Title: TonB-dependent receptor (ZMO1694), Zymomonas mobilis

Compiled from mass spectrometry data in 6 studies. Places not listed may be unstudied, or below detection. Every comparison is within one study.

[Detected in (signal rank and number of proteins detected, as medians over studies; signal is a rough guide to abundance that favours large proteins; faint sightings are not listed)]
cultured cells: #160 of 1500 (6 studies, 80 to 210)

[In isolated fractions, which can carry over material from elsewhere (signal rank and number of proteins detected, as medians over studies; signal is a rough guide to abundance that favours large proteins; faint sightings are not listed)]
cultured cells, culture medium: #120 of 1200 (1 study)

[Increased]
cellobiose-adapted growth vs glucose growth — cell pellets of Zymomonas mobilis ZM4 expressing Caulobacter crescentus glycosyl hydrolase GH3 — 3.1x (n=3)
sucrose-adapted growth vs glucose growth — cell pellets of Zymomonas mobilis ZM4 expressing Caulobacter crescentus glycosyl hydrolase GH3 — 2.4x (n=3)
cellobiose-adapted growth vs glucose growth — extracellular fraction (culture supernatant) of Zymomonas mobilis ZM4 expressing Caulobacter crescentus glycosyl hydrolase GH3 — 2.7x (n=3)
sucrose-adapted growth vs glucose growth — extracellular fraction (culture supernatant) of Zymomonas mobilis ZM4 expressing Caulobacter crescentus glycosyl hydrolase GH3 — 2.4x (n=3)
0.1 M isobutanol vs untreated minimal medium — Zymomonas mobilis ZM4 cultures grown anaerobically — 1.6x (n=4)

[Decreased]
aerobic vs anaerobic growth, rich medium, growth phase — Zymomonas mobilis ZM4 cells grown in rich medium with glucose — 1.6x (n=3)
aerobic vs anaerobic growth, rich medium, stationary phase — Zymomonas mobilis ZM4 cells grown in rich medium with glucose — 2.1x (n=3)
100% hydrolysate vs minimal medium — Zymomonas mobilis ZM4 cultures grown anaerobically — 1.8x (n=3)